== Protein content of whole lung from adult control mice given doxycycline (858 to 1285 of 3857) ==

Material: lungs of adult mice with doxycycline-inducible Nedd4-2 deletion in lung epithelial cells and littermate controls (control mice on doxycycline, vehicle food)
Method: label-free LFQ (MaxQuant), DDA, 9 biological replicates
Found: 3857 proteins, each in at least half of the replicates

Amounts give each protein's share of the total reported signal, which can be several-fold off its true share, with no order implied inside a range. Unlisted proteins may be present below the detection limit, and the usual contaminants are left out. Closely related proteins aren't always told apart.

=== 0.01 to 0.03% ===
Abi1
Acaca
Acadm
Acads
Acat2
Ace
Acot9/Acot10
Actr1a
Adam10
Akr1b8
Aldh1a7
Ap1b1
Ap2a1
Apoa4
Aqp1
Aqp5
Arf1/Arf3
Arhgef1
Arpc3
Ass1
Atp1b3
Atp2b4
Atp5f1d
Atp5if1
Atp5mf
Atp5mj
B2m
Bag3
Bloc1s5
Bpnt1
Ca1
Cacna2d1
Cadm1
Cand1
Capns1
Carmil1
Cavin3
Cd2ap
Cdc42bpb
Cdc42ep1
Cdv3
Cenpv
Cfb
Cfl2
Chil3
Chmp4b
Clec14a
Clta
Cnbp
Col5a1
Cryab
Cspg4
Ctsc
Cxadr
Dag1
Dars1
Dctn4
Dcxr
Ddx1
Dhrs1
Diaph1
Dld
Dmtn
Dnajc3
Dnpep
Dpep1
Dusp3
Dynlrb1
Ech1
Eepd1
Eftud2
Eif1
Eif2s1
Eif3b
Eif3d
Eif3i
Eif4b
Elavl1
Eng
Epb41l5
Epb42
Erp29
Erp44
Esyt2
F11r
Fbl
Fblim1
Fhod1
Flot2
Fn3krp
Fubp1
Git2
Glrx
Glul
Gna11
Got1
Gpx4
Gucy1a1
H2ax
Hagh
Hcfc1
Hdgf
Hnrnph1
Hnrnpul1
Hpgd
Hspa4l
Iars2
Igfbp7
Igkc
Impdh1
Itsn1
Kars1
Kgd4
Khdrbs1
Ktn1
Limd1
Lyve1
Map7d1
Mapre1
Mcam
Mfap4
Mme
Mtap
Mtch2
Nceh1
Ndufa4
Ndufa9
Ndufb4
Niban2
Npc2
Nptn
Nrp1
Nsf
Nt5e
Nucb1
Nudc
Opa1
Ostf1
Paics
Parva
Pcbp2
Pgm1
Phldb2
Pitpna
Plcb3
Plxnb2
Pon1
Ppp1r14a
Ppp1r2
Ppp2ca
Ppp3ca
Prdx3
Prelp
Prep
Prkar1a
Prpf8
Prps2
Psma2
Psma7
Psmb4
Psmc5
Psmc6
Psmd2
Psmd9
Ptges3
Ptma
Pygb
Qars1
Qdpr
Rab10
Rab2a
Rab8b
Rac2
Rbbp7
Rcc2
Rigi
Rnpep
Rock2
Rpl21
Rpl22
Rpl23
Rpl34
Rps26
Rps27l
Rras
Ruvbl1
Safb
Sars1
Sec14l4
Sec22b
Sec31a
Septin4
Sf3b1
Sf3b3
Sh3glb1
Slc25a12
Smc3
Snap23
Snrpb/Snrpn
Snrpd2
Snrpd3
Sntb1
Snx5
Spon1
Sqor
Src
Sri
Ssr4
Stab1
Suclg2
Sumo2/Sumo3
Sun1
Sun2
Syne2
Synpo
Tecr
Thrap3
Tmem43
Tpp1
Tpt1
Trim28
Txnl1
U2af2
Uap1l1
Ube2l3
Ube2n
Ubr4
Uggt1
Ugp2
Upf1
Uqcrfs1
Yap1

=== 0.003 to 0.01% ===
Aars1
Acad8
Acad9
Acadsb
Acsl4
Actl6a
Adgrf5
Adsl
Afm
Ahcyl2
Ahsa1
Aimp1
Ak2
Akr7a2
Aldh1l1
Aldh3b1
Ap3b1
Apip
Apool
Appl1
Arhgap31
Arhgef12
Arhgef7
Asah1
Aspn
Atp5me
Atp6v1e1
Auh
Bphl
Cacybp
Ccdc47
Ckmt1
Clint1
Cmpk2
Cnpy2
Col18a1
Cope
Copz1
Coro7
Crkl
Ctsh
Cyrib
Ddah1
Ddb1
Ddi2
Dek
Dhx15
Dlg1
Dnaja1
Dnaja2
Dnajb4
Dtna
Efnb1
Eif3c
Eif3g
Eif4g1
Emd
Eml1
Epn2
Eps15l1
Ewsr1
FAM120A
Farsa
Fermt3
Fetub
Fnbp1l
G3bp1
Galk1
Gars1
Gart
Gbp2
Gcn1
Gda
Gng12
Gstt3
Gucy1b1
H2-Ab1
Hcls1
Hdac1
Hibch
Hint2
Hmgb3
Hrg
Huwe1
Igf2r
Il16
Ilf3
Itih2
Kat6b/Kat6a
Lbr
Ldb3
Lemd2
Ltbp1
Lxn
M6pr
Mapk1
Mapk9
Mbnl2
Mfap5
Mmut
Mtdh
Mustn1
Mydgf
Myl9
Myo6
Nans
Nap1l1
Ndufs3
Ndufs6
Ndufv1
Niban1
Nucks1
Numb
Nutf2
Pard6b
Pawr
Pck2
Pcnp
Pdcd10
Pde5a
Pdlim7
Pfas
Pgm2
Pgm3
Phpt1
Polr2b
Ppm1f
Ppp1r12b
Prrc2c
Psmb10
Psmb2
Psmb6
Psmc1
Psmd4
Ptbp3
Ptgis
Ptpn11
Purb
Pycr3
Qki
Rab35
Rab5b
Rad23b
Ranbp1
Ranbp2
Rap1a
Reck
Rock1
Rpl13a
Rpl17
Rpl27a
Rplp2
Rps10
Rps15a
Rps29
Rps5
S100a11
Sec13
Sec61b
Serbp1
Serpina1e
Sf1
Sf3a1
Sfn
Skt
Slc25a11
Slc25a4
Smarcc2
Snrnp200
Snu13
Snx1
Specc1l
Stat3
Stmn1
Stoml2
Strap
Stx12
Stxbp1
Stxbp2
Sub1
Sugt1
Swap70
Tes
Tnni3
Tnnt2
Top1
Trip6
Twf2
Uqcrb
Usp14
Vps13c
Vps35
Wasf2
Yars1
Yes1
Znf22